## Electron transfer flavoprotein-ubiquinone oxidoreductase (PA14_25840) in Pseudomonas aeruginosa

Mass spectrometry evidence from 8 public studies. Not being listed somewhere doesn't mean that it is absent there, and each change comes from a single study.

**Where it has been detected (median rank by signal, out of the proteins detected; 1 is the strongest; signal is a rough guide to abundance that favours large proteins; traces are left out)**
- pellicle biofilm  #95 of 1800 (1 study)
- cultured cells  #470 of 2500 (8 studies, middle half 360 to 670)

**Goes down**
- 10 µM calprotectin vs untreated, in Pseudomonas aeruginosa PA14 cells grown in metal-replete chemically defined medium: 1.5x (n=5)